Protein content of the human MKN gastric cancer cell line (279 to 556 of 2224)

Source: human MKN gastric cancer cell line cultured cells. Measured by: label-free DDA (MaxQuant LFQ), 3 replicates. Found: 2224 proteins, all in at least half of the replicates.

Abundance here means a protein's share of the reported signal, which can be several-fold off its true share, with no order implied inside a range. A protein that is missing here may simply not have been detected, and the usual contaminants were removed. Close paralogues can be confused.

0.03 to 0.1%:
gene,name
ABCE1,ATP-binding cassette sub-family E member 1
ACAA2,"3-ketoacyl-CoA thiolase, mitochondrial"
ACACA,Acetyl-CoA carboxylase 1
ACADVL,"Very long-chain specific acyl-CoA dehydrogenase, mitochondrial"
ACAT1,"Acetyl-CoA acetyltransferase, mitochondrial"
ACSL3,Fatty acid CoA ligase Acsl3
ACSL5,Long-chain-fatty-acid--CoA ligase 5
ACTR2,Actin-related protein 2
ACTR3,Actin-related protein 3
AHSA1,Activator of 90 kDa heat shock protein ATPase homolog 1
AIFM1,"Apoptosis-inducing factor 1, mitochondrial"
AIMP1,Aminoacyl tRNA synthase complex-interacting multifunctional protein 1
ALDH2,"Aldehyde dehydrogenase, mitochondrial"
ALYREF,THO complex subunit 4
ANP32B,Acidic leucine-rich nuclear phosphoprotein 32 family member B
ANXA11,Annexin A11
AP2B1,AP-2 complex subunit beta
APMAP,Adipocyte plasma membrane-associated protein
APRT,Adenine phosphoribosyltransferase
ARCN1,Coatomer subunit delta
ARF1/ARF3,ADP-ribosylation factor 1
ATP5PO,"ATP synthase peripheral stalk subunit OSCP, mitochondrial"
BLVRB,Flavin reductase (NADPH)
BTF3,Transcription factor BTF3
CAD,Multifunctional protein CAD
CAPZB,F-actin-capping protein subunit beta
CAT,Catalase
CBR1,Carbonyl reductase [NADPH] 1
CBX3,Chromobox protein homolog 3
CD44,CD44 antigen
CDC42,Cell division control protein 42 homolog
CHORDC1,Cysteine and histidine-rich domain-containing protein 1
CKAP4,Cytoskeleton-associated protein 4
CLIC4,Chloride intracellular channel protein 4
COMT,Catechol O-methyltransferase
COPB2,Coatomer subunit beta'
COTL1,Coactosin-like protein
CRYZ,Quinone oxidoreductase
CTNNB1,Catenin beta-1
CTNND1,Catenin delta-1
CTTN,Src substrate cortactin
DARS1,"Aspartate--tRNA ligase, cytoplasmic"
DDB1,DNA damage-binding protein 1
DDX1,ATP-dependent RNA helicase DDX1
DDX17,Probable ATP-dependent RNA helicase DDX17
DDX6,Probable ATP-dependent RNA helicase DDX6
DHX15,ATP-dependent RNA helicase DHX15
DKC1,H/ACA ribonucleoprotein complex subunit DKC1
DLD,"Dihydrolipoyl dehydrogenase, mitochondrial"
DPYSL2,Dihydropyrimidinase-related protein 2
ECH1,"Delta(3,5)-Delta(2,4)-dienoyl-CoA isomerase, mitochondrial"
ECHS1,"Enoyl-CoA hydratase, mitochondrial"
EFTUD2,116 kDa U5 small nuclear ribonucleoprotein component
EIF1,Eukaryotic translation initiation factor 1
EIF3A,Eukaryotic translation initiation factor 3 subunit A
EIF3C/EIF3CL,Eukaryotic translation initiation factor 3 subunit C
EIF3D,Eukaryotic translation initiation factor 3 subunit D
EIF3I,Eukaryotic translation initiation factor 3 subunit I
EIF4A3,Eukaryotic initiation factor 4A-III
EIF4G1,Eukaryotic translation initiation factor 4 gamma 1
EIF4H,Eukaryotic translation initiation factor 4H
EIF6,Eukaryotic translation initiation factor 6
ERO1A,ERO1-like protein alpha
ESYT1,Extended synaptotagmin-1
ETF1,Eukaryotic peptide chain release factor subunit 1
ETFB,Electron transfer flavoprotein subunit beta
FABP5,Fatty acid-binding protein 5
FBL,rRNA 2'-O-methyltransferase fibrillarin
FEN1,Flap endonuclease 1
FH,"Fumarate hydratase, mitochondrial"
FUS,RNA-binding protein FUS
G3BP1,Ras GTPase-activating protein-binding protein 1
G6PD,Glucose-6-phosphate 1-dehydrogenase
GLO1,Lactoylglutathione lyase
GLRX3,Glutaredoxin-3
GLUD1/GLUD2,"Glutamate dehydrogenase 1, mitochondrial"
GMDS,"GDP-mannose 4,6 dehydratase"
GMPS,GMP synthase [glutamine-hydrolyzing]
GNAI2,Guanine nucleotide-binding protein G(i) subunit alpha-2
GOT1,"Aspartate aminotransferase, cytoplasmic"
GSPT1,Eukaryotic peptide chain release factor GTP-binding subunit ERF3A
GSR,"Glutathione reductase, mitochondrial"
GTF2I,General transcription factor II-I
HADHA,"Trifunctional enzyme subunit alpha, mitochondrial"
HDGF,Hepatoma-derived growth factor
HDLBP,Vigilin
HINT1,Adenosine 5'-monophosphoramidase HINT1
HMGB2,High mobility group protein B2
HNRNPA0,Heterogeneous nuclear ribonucleoprotein A0
HNRNPD,Heterogeneous nuclear ribonucleoprotein D0
HNRNPF,Heterogeneous nuclear ribonucleoprotein F
HNRNPUL1,Heterogeneous nuclear ribonucleoprotein U-like protein 1
HUWE1,E3 ubiquitin-protein ligase HUWE1
IARS1,"Isoleucine--tRNA ligase, cytoplasmic"
IDH2,"Isocitrate dehydrogenase [NADP], mitochondrial"
IGF2BP3,Insulin-like growth factor 2 mRNA-binding protein 3
IPO7,Importin-7
IQGAP2,Ras GTPase-activating-like protein IQGAP2
ITGB4,Integrin beta-4
KARS1,Lysine--tRNA ligase
KHDRBS1,"KH domain-containing, RNA-binding, signal transduction-associated protein 1"
KHSRP,Far upstream element-binding protein 2
KIF5B,Kinesin-1 heavy chain
LAD1,Ladinin-1
LARS1,"Leucine--tRNA ligase, cytoplasmic"
LGALS3,Galectin-3
LIMA1,LIM domain and actin-binding protein 1
LMNB2,Lamin-B2
LONP1,"Lon protease homolog, mitochondrial"
MAP4,Microtubule-associated protein 4
MAPRE1,Microtubule-associated protein RP/EB family member 1
MAT2A,S-adenosylmethionine synthase isoform type-2
MET,Hepatocyte growth factor receptor
MGST1,Microsomal glutathione S-transferase 1
MIF,Macrophage migration inhibitory factor
MTCH2,Mitochondrial carrier homolog 2
NACA,Nascent polypeptide-associated complex subunit alpha
NAMPT,Nicotinamide phosphoribosyltransferase
NAP1L1,Nucleosome assembly protein 1-like 1
NARS1,"Asparagine--tRNA ligase, cytoplasmic"
NASP,Nuclear autoantigenic sperm protein
NOP56,Nucleolar protein 56
NOP58,Nucleolar protein 58
NSUN2,RNA cytosine C(5)-methyltransferase NSUN2
NUDC,Nuclear migration protein nudC
NUMA1,Nuclear mitotic apparatus protein 1
OGDH,2-oxoglutarate dehydrogenase complex component E1
OLA1,Obg-like ATPase 1
PARP1,Poly [ADP-ribose] polymerase 1
PDCD6IP,Programmed cell death 6-interacting protein
PDLIM1,PDZ and LIM domain protein 1
PDXK,Pyridoxal kinase
PFKP,"ATP-dependent 6-phosphofructokinase, platelet type"
PGM1,Phosphoglucomutase-1
PLIN3,Perilipin-3
PLS1,Plastin-1
PLS3,Plastin-3
PNP,Purine nucleoside phosphorylase
POF1B,Protein POF1B
PRDX3,"Thioredoxin-dependent peroxide reductase, mitochondrial"
PRDX4,Peroxiredoxin-4
PRDX5,"Peroxiredoxin-5, mitochondrial"
PRMT1,Protein arginine N-methyltransferase 1
PRPF19,Pre-mRNA-processing factor 19
PRPS2,Ribose-phosphate pyrophosphokinase 2
PSAT1,Phosphoserine aminotransferase
PSMA1,Proteasome subunit alpha type-1
PSMA6,Proteasome subunit alpha type-6
PSMA7/PSMA8,Proteasome subunit alpha type-7
PSMB1,Proteasome subunit beta type-1
PSMB4,Proteasome subunit beta type-4
PSMC2,26S proteasome regulatory subunit 7
PSMC3,26S proteasome regulatory subunit 6A
PSMC4,26S proteasome regulatory subunit 6B
PSMC6,26S proteasome regulatory subunit 10B
PSMD1,26S proteasome non-ATPase regulatory subunit 1
PSMD11,26S proteasome non-ATPase regulatory subunit 11
PSMD2,26S proteasome non-ATPase regulatory subunit 2
PSMD3,26S proteasome non-ATPase regulatory subunit 3
PSME2,Proteasome activator complex subunit 2
QARS1,Glutamine--tRNA ligase
RAB11B,Ras-related protein Rab-11B
RAB14,Ras-related protein Rab-14
RAB1A,Ras-related protein Rab-1A
RAC1,Ras-related C3 botulinum toxin substrate 1
RALY,RNA-binding protein Raly
RANBP1,Ran-specific GTPase-activating protein
RBBP4,Histone-binding protein RBBP4
RBBP7,Histone-binding protein RBBP7
RBMX/RBMXL1,"RNA-binding motif protein, X chromosome"
RCC1,Regulator of chromosome condensation
RCC2,Protein RCC2
RHOA,Transforming protein RhoA
RNPEP,Aminopeptidase B
RPL13,Large ribosomal subunit protein eL13
RPL15,Large ribosomal subunit protein eL15
RPL18A,Large ribosomal subunit protein eL20
RPL19,Large ribosomal subunit protein eL19
RPL24,Large ribosomal subunit protein eL24
RPL27A,Large ribosomal subunit protein uL15
RPL30,Large ribosomal subunit protein eL30
RPL36,Large ribosomal subunit protein eL36
RPS10/RPS10P5,Small ribosomal subunit protein eS10
RPS11,Small ribosomal subunit protein uS17
RPS15A,Small ribosomal subunit protein uS8
RPS19,Small ribosomal subunit protein eS19
RPS21,Small ribosomal subunit protein eS21
RPS24,Small ribosomal subunit protein eS24
RPS25,Small ribosomal subunit protein eS25
RPS27,Small ribosomal subunit protein eS27
RPS28,Small ribosomal subunit protein eS28
RRBP1,Ribosome-binding protein 1
RTCB,RNA-splicing ligase RtcB homolog
RTN4,Reticulon-4
RUVBL2,RuvB-like 2
S100A11,Protein S100-A11
SARS1,"Serine--tRNA ligase, cytoplasmic"
SEPTIN2,Septin-2
SEPTIN9,Septin-9
SET,Protein SET
SF3B1,Splicing factor 3B subunit 1
SF3B2,Splicing factor 3B subunit 2
SF3B3,Splicing factor 3B subunit 3
SFN,14-3-3 protein sigma
SFXN1,Sideroflexin-1
SLC25A3,Solute carrier family 25 member 3
SLC25A5,ADP/ATP translocase 2
SLC2A1,"Solute carrier family 2, facilitated glucose transporter member 1"
SLC3A2,Amino acid transporter heavy chain SLC3A2
SND1,Staphylococcal nuclease domain-containing protein 1
SNRPD3,Small nuclear ribonucleoprotein Sm D3
SORD,Sorbitol dehydrogenase
SRSF1,Serine/arginine-rich splicing factor 1
SRSF3,Serine/arginine-rich splicing factor 3
SSB,Lupus La protein
SSRP1,FACT complex subunit SSRP1
STOML2,"Stomatin-like protein 2, mitochondrial"
STRAP,Serine-threonine kinase receptor-associated protein
SUB1,Activated RNA polymerase II transcriptional coactivator p15
SUPT16H,FACT complex subunit SPT16
TALDO1,Transaldolase
TBCA,Tubulin-specific chaperone A
TFRC,Transferrin receptor protein 1
TMPO,"Lamina-associated polypeptide 2, isoform alpha"
TMSB10,Thymosin beta-10
TOP1,DNA topoisomerase 1
TPM4,Tropomyosin alpha-4 chain
TPT1,Translationally-controlled tumor protein
TRAP1,"Heat shock protein 75 kDa, mitochondrial"
TRIM25,E3 ubiquitin/ISG15 ligase TRIM25
TXNDC5,Thioredoxin domain-containing protein 5
U2AF2,Splicing factor U2AF 65 kDa subunit
UGT1A6,UDP-glucuronosyltransferase 1A6
UQCRC1,"Cytochrome b-c1 complex subunit 1, mitochondrial"
UQCRC2,"Cytochrome b-c1 complex subunit 2, mitochondrial"
USP14,Ubiquitin carboxyl-terminal hydrolase 14
VARS1,Valine--tRNA ligase
XPO1,Exportin-1
YARS1,"Tyrosine--tRNA ligase, cytoplasmic"
YWHAG,14-3-3 protein gamma

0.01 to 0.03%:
gene name,protein
ACAT2,"Acetyl-CoA acetyltransferase, cytosolic"
ARPC4,Actin-related protein 2/3 complex subunit 4
CDC37,Hsp90 co-chaperone Cdc37
CHMP4B,Charged multivesicular body protein 4b
DDOST,Dolichyl-diphosphooligosaccharide--protein glycosyltransferase 48 kDa subunit
DPP3,Dipeptidyl peptidase 3
EIF3B,Eukaryotic translation initiation factor 3 subunit B
ELAVL1,ELAV-like protein 1
FDPS,Farnesyl pyrophosphate synthase
GFPT1,Glutamine--fructose-6-phosphate aminotransferase [isomerizing] 1
GLOD4,Glyoxalase domain-containing protein 4
H2AZ2/H2AZ1,Histone H2A.V
HARS1,"Histidine--tRNA ligase, cytoplasmic"
HMGCS2,"Hydroxymethylglutaryl-CoA synthase, mitochondrial"
HPGD,15-hydroxyprostaglandin dehydrogenase [NAD(+)]
HSPB1,Heat shock protein beta-1
LGALS3BP,Galectin-3-binding protein
MCM4,DNA replication licensing factor MCM4
MCM7,DNA replication licensing factor MCM7
MYBBP1A,Myb-binding protein 1A
MYL12A/MYL12B,Myosin regulatory light chain 12A
PFKL,"ATP-dependent 6-phosphofructokinase, liver type"
PPA2,"Inorganic pyrophosphatase 2, mitochondrial"
PPIF,"Peptidyl-prolyl cis-trans isomerase F, mitochondrial"
PRKCSH,Glucosidase 2 subunit beta
RPL28,Large ribosomal subunit protein eL28
RPLP1,Large ribosomal subunit protein P1
RSL1D1,Ribosomal L1 domain-containing protein 1
SEPTIN11,Septin-11
SEPTIN7,Septin-7
SQOR,"Sulfide:quinone oxidoreductase, mitochondrial"
ST13/ST13P5/ST13P4,Hsc70-interacting protein
TBRG4,FAST kinase domain-containing protein 4
TOMM40,Mitochondrial import receptor subunit TOM40 homolog
TPD52L2,Tumor protein D54
TPR,Nucleoprotein TPR
UGGT1,UDP-glucose:glycoprotein glucosyltransferase 1
VPS35,Vacuolar protein sorting-associated protein 35